Homo sapiens LON peptidase N-terminal domain and RING finger protein 2 (LONRF2)

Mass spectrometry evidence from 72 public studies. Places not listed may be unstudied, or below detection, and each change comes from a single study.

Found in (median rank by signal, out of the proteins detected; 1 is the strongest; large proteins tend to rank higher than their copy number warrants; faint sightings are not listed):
perirhinal cortex: #1700 of 4900 (1 study)
COR-L24 cells: #2800 of 8500 (1 study)
Merkel cell carcinoma xenograft tumor (Homo sapiens with Mus musculus): #3200 of 11000 (1 study)
DU145 cells: #2600 of 6000 (1 study)
dentate gyrus: #2400 of 4900 (1 study)
WaGa cells (Homo sapiens with Merkel cell polyomavirus): #2300 of 4200 (1 study)
SK-N-BE(2) cells: #2900 of 6000 (1 study)
iPSC-derived cortical neurons: #2600 of 4600 (1 study)
prefrontal cortex: #3500 of 8500 (1 study)
PeTa cells: #2400 of 3700 (1 study)
iPSC-derived neurons: #3600 of 7600 (2 studies, 3400 to 3700)
iPSC-derived dopaminergic neurons: #4000 of 8800 (1 study)
iPSC-derived neural cells: #4100 of 8300 (1 study)
QBI-293 cells: #3800 of 7000 (1 study)
HEK293 cells: #4300 of 8800 (6 studies, 3400 to 6100)
cerebral cortex: #3100 of 4600 (2 studies, 2500 to 3700)
TT cells: #4200 of 8100 (1 study)
hippocampal graft (Homo sapiens with Mus musculus): #4200 of 7600 (1 study)
SH-SY5Y cells: #4500 of 8900 (2 studies, 3900 to 5200)
HAP1 cells: #4400 of 8100 (4 studies, 4100 to 5500)
cortical organoids: #3800 of 6100 (1 study)
Mast97 cells: #4600 of 8700 (1 study)
HEK293T cells: #4600 of 8000 (8 studies, middle half 4200 to 5700)
MCF7 cells: #4600 of 8000 (3 studies, 4400 to 4800)
MD55A3 cells: #4600 of 7700 (1 study)
Flp-In T-REx 293 cells: #4800 of 8300 (1 study)
KYSE-270 cells: #4800 of 8300 (1 study)
Flp-In 293 cells: #4700 of 7700 (1 study)
melanoma cells: #4700 of 7400 (1 study)
white matter: #4600 of 6900 (1 study)
LNCaP AI cells: #4600 of 6700 (1 study)
T-REx-293 cells: #5400 of 8900 (1 study)
22Rv1 cells: #5000 of 7300 (1 study)
MEG-01 cells: #5000 of 7400 (1 study)
MAST109 cells: #5400 of 8700 (1 study)
HEK293 Flp-In cells: #5500 of 8400 (1 study)
A549 cells: #5600 of 8500 (2 studies, 4600 to 6600)
prostate cancer cells: #6700 of 9600 (1 study)

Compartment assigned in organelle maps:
cytosol, including cytoskeleton: HCC827 cells, NCI-H322 cells
cytosol: HEK293 cells

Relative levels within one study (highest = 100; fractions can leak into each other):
MCF7 cells 100, LCC2 cells 76, BT-549 cells 37, HCC70 cells 32, down to HCC1937 cells 26
MCF7 cells 100, HCC1419 cells 55, T47D cells 45, CAL-51 cells 32, down to HCC38 cells 26
COR-L24 cells 100, TT cells 35, KYSE-270 cells 22, SU.86.86 cells 11

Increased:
cortical organoids (IDMA medium) vs undifferentiated iPSCs — 10-week cortical organoids differentiated from human induced pluripotent stem cells vs human induced pluripotent stem cells (UCLiOO017-A-1 line) — quantified only in IDMA organoid (n=3)
cortical organoids (BrainPhys medium) vs undifferentiated iPSCs — 10-week cortical organoids differentiated from human induced pluripotent stem cells vs human induced pluripotent stem cells (UCLiOO017-A-1 line) — quantified only in BrainPhys organoid (n=3)
Ngn2-induced neurons (18 days) vs hiPSCs — human hiPSC-derived Ngn2-induced neurons vs human hiPSCs — 7.1-fold (n=2)
day 4 vs day 0 of neuronal differentiation — H9 human embryonic stem cells differentiating into induced neurons by NGN2 induction — 1.4-fold (n=2)
day 6 vs day 0 of neuronal differentiation — H9 human embryonic stem cells differentiating into induced neurons by NGN2 induction — 2.2-fold (n=2)
day 8 vs day 0 of neuronal differentiation — H9 human embryonic stem cells differentiating into induced neurons by NGN2 induction — 2.7-fold (n=2)
day 10 vs day 0 of neuronal differentiation — H9 human embryonic stem cells differentiating into induced neurons by NGN2 induction — 2.9-fold (n=2)
day 12 vs day 0 of neuronal differentiation — H9 human embryonic stem cells differentiating into induced neurons by NGN2 induction — 3.5-fold (n=2)
day 7 of neuronal induction vs undifferentiated iPSCs — human iPSC-derived cells carrying doxycycline-inducible NGN2, cultured feeder-free — quantified only in Day 7 neurons (n=3)
day 14 of neuronal induction vs undifferentiated iPSCs — human iPSC-derived cells carrying doxycycline-inducible NGN2, cultured feeder-free — quantified only in Day 14 neurons (n=3)
hydroxychloroquine vs water control — human MIA PaCa-2 pancreatic cancer cells — quantified only in HCQ (n=3)
compound T (48 h) vs DMSO — human PC3 cells — 1.6-fold (n=3)
β-boswellic acid (50 µM, 48 h) vs untreated — human PC-3 prostate cancer cells — 1.9-fold (n=3)
BCH-HSP-C01 vs DMSO vehicle, in AP4B1 wild type cells — retinoic acid-differentiated human SH-SY5Y neuroblastoma cells — 2-fold (n=6)
BCH-HSP-C01 vs DMSO vehicle, in AP4B1 knockout cells — retinoic acid-differentiated human SH-SY5Y neuroblastoma cells — 2.2-fold (n=6)
heterozygous USP7 knockout vs wild type, undifferentiated — human SH-SY5Y neuroblastoma cells — 2.1-fold (n=3)
FT671 vs DMSO, undifferentiated — human SH-SY5Y neuroblastoma cells — 8.3-fold (n=3)
differentiation for 10 days vs undifferentiated, wild type — human SH-SY5Y neuroblastoma cells — 1.7-fold (n=3)

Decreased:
IFN-beta deltaS13 10x vs mock — human A549 lung epithelial cells carrying an ISG15-promoter Renilla reporter (AIR cells) — 1.8-fold (n=3)
ancestral SARS-CoV-2 (7 days) vs UV-inactivated ancestral virus — human Calu-3 lung adenocarcinoma cells — 1.3-fold (n=3)
ancestral SARS-CoV-2 (7 days) vs not infected — human Calu-3 lung adenocarcinoma cells — 1.4-fold (n=3)
alpha variant SARS-CoV-2 (7 days) vs not infected — human Calu-3 lung adenocarcinoma cells — 1.4-fold (n=3)
BI03058451 (1 µM, 24 h) vs DMSO — human HEK293 cells — 1.4-fold (n=3)
cycloheximide (100 µg/ml, 24 h) vs DMSO — human HEK293 cells — 1.5-fold (n=3)
CC-885 (1 µM, 24 h) vs DMSO — human HEK293 cells — 1.4-fold (n=3)
hypoxia (1% O2, 1 week) vs normoxia (21% O2) — human HEK293 wild-type cells — quantified only in Normoxia (n=3)
day 17 of differentiation vs day 0 — human induced pluripotent stem cells differentiated into keratinocytes in culture — 1.6-fold (n=5)
H1N1 (MOI 5, 48 h) vs mock infection — human iPSC-derived (KOLF2.1J) neurons differentiated for 21 days — 1.6-fold (n=3)
H1N1 (MOI 5, 5 days) vs mock infection — human iPSC-derived (KOLF2.1J) neurons differentiated for 21 days — 2.1-fold (n=3)
HSV-1 (MOI 0.1, 5 days) vs mock infection — human iPSC-derived (KOLF2.1J) neurons differentiated for 21 days — 1.6-fold (n=3)
HSV-1 (MOI 1, 5 days) vs mock infection — human iPSC-derived (KOLF2.1J) neurons differentiated for 21 days — 1.9-fold (n=3)
long-term estrogen-deprived (LTED) vs parental, both serum-starved and unstimulated — human MCF7 breast cancer cells — 2.8-fold (n=3)
long-term estrogen-deprived (LTED) cells in their own estrogen-free medium vs parental cells in normal medium — human MCF7 breast cancer cells — 2.1-fold (n=3)
tamoxifen-resistant (TAMR) cells with 4-hydroxytamoxifen vs parental cells in normal medium — human MCF7 breast cancer cells — 4.4-fold (n=3)
long-term estrogen deprivation vs parental regular medium — human MCF7 breast cancer cells — 2.5-fold (n=3)
5 uM brequinar (24 h) vs DMSO — human PaTu-8988T pancreatic cancer cells — 1.6-fold (n=3)
day 3 vs day 0 of neuronal induction, 2D culture — human ReNcell neural stem cells differentiated into neurons — 2.3-fold (n=2)
day 8 vs day 0 of neuronal induction, 2D culture — human ReNcell neural stem cells differentiated into neurons — 1.8-fold (n=2)
day 3 vs day 0 of neuronal induction, 3D culture — human ReNcell neural stem cells differentiated into neurons — 2.2-fold (n=2)
day 8 vs day 0 of neuronal induction, 3D culture — human ReNcell neural stem cells differentiated into neurons — 1.6-fold (n=2)
day 18 vs day 0 of neuronal induction, 3D culture — human ReNcell neural stem cells differentiated into neurons — 1.4-fold (n=2)
differentiated vs undifferentiated, wild type — human SH-SY5Y neuroblastoma cells — 2-fold (n=3)

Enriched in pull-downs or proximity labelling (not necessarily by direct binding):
GFP-METTL9 pull-down vs GFP alone — GFP-Trap pull-downs from human HEK-293 T-REx Flp-In cells — quantified only in GFP-METTL9 (n=3)

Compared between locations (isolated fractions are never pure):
nuclear fraction vs cytoplasmic fraction — Homo sapiens HEK293F cells — 2.1-fold higher (n=4)